Title: Rattus norvegicus Pspc1 – Paraspeckle component 1

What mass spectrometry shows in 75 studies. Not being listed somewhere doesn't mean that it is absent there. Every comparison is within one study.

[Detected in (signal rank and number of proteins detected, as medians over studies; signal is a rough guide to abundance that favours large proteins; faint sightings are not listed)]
* R28 cells | #330 of 4200 (1 study)
* visual cortex | #280 of 1900 (1 study)
* heart primordium | #870 of 7200 (1 study)
* testis | #600 of 3000 (4 studies, 440 to 740)
* cerebellum molecular layer | #790 of 5100 (1 study)
* oligodendrocyte precursor cells | #720 of 3400 (1 study)
* cortical neurons | #710 of 3300 (2 studies, 640 to 790)
* primitive heart tube | #1100 of 7100 (1 study)
* nucleus accumbens | #1000 of 5900 (2 studies, 580 to 1500)
* astrocytes | #890 of 3700 (1 study)
* INS-1E cells | #1600 of 10000 (1 study)
* cardiomyocytes | #1000 of 4000 (3 studies, 500 to 1900)
* frontal cortex | #1300 of 5800 (2 studies, 1200 to 1300)
* medial prefrontal cortex | #1100 of 4500 (1 study)
* spermatocytes | #1100 of 4300 (1 study)
* spermatids | #1100 of 4200 (1 study)
* atrial cardiomyocytes | #1200 of 4400 (1 study)
* INS-1 cells | #1300 of 5000 (1 study)
* cerebellar white matter | #1300 of 4900 (1 study)
* neurointermediate lobe of pituitary | #1600 of 7400 (2 studies, 1200 to 2000)
* hippocampus | #1300 of 4600 (8 studies, middle half 1300 to 1500)
* thymus | #1200 of 3800 (1 study)
* RCS cells | #1200 of 3400 (1 study)
* medial amygdala | #1400 of 4500 (1 study)
* cultured neuronal cells | #1700 of 6300 (1 study)
* PC12 cells | #1300 of 3600 (3 studies, 690 to 1400)
* neocortex | #1300 of 3300 (1 study)
* bone marrow mesenchymal stromal cells | #2000 of 7300 (1 study)
* C6 cells | #880 of 1300 (1 study)
* brain | #1400 of 3300 (8 studies, middle half 1300 to 1400)
* spleen | #1300 of 2600 (1 study)
* kidney | #2100 of 6200 (4 studies, 1800 to 2500)
* heart ventricle | #1200 of 2100 (1 study)
* INS-1 832/13 cells | #1500 of 3200 (1 study)
* ovary | #1300 of 2400 (1 study)
* Sertoli cells | #1900 of 4400 (1 study)
* spinal cord | #2200 of 5500 (4 studies, 1300 to 4400)
* lateral septum | #1900 of 3800 (1 study)
* glomerulus | #2400 of 6200 (1 study)
* lung | #2200 of 5100 (3 studies, 1800 to 2600)
* kidney tubules | #2600 of 5900 (1 study)
* NR8383 cells | #2700 of 6000 (1 study)
* heart | #2700 of 5500 (4 studies, 1300 to 3200)
* cerebral cortex | #2300 of 3900 (1 study)
* skeletal muscle | #2200 of 3400 (1 study)
* left atrium | #2800 of 5600 (1 study)
* liver | #2400 of 3900 (6 studies, 850 to 2900)
* left ventricle | #2800 of 5400 (1 study)
* heart left ventricle | #2300 of 3400 (1 study)
* trigeminal ganglion | #2800 of 4800 (1 study)
* right ventricle | #2900 of 5300 (1 study)
* submandibular gland | #2800 of 4700 (1 study)
* right atrium | #3200 of 5700 (1 study)

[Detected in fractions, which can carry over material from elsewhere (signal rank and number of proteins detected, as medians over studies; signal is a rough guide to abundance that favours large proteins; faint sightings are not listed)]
* forebrain, nucleus | #47 of 850 (1 study)
* INS-1E cells, nucleus | #390 of 9300 (1 study)
* NCI-H358 cells in decellularized lung scaffold, extracellular matrix extract (Homo sapiens with Rattus norvegicus) | #300 of 3000 (1 study)
* spermatids, manchette | #490 of 1700 (1 study)
* INS-1E cells, membranes | #1400 of 9300 (1 study)

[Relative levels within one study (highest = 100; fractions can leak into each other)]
* testis 100, brain 32, spleen 24, kidney 14, down to liver 6
* testis 100, kidney 17, skeletal muscle 14, lung 13
* fractions of INS-1E cells: nucleus 100, membranes 14, whole 12, cytoplasm 1

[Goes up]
* pork protein diet vs casein diet, in liver of male Sprague-Dawley rats: 1.6-fold (n=10)

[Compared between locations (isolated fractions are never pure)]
* brain vs liver, in Rattus norvegicus: quantified only in brain (n=3)
* cytoplasm vs total lysate, in Rattus norvegicus INS-1E cells: 14-fold lower (n=3)
* nucleus vs total lysate, in Rattus norvegicus INS-1E cells: 8-fold higher (n=3)
* liver vs brain, in Rattus norvegicus: 5.4-fold lower (n=8, technical repeats)
* testis vs liver, both fresh frozen, in Rattus norvegicus: 11-fold higher (n=4)
* testis vs kidney, in Rattus norvegicus: 6-fold higher (n=4)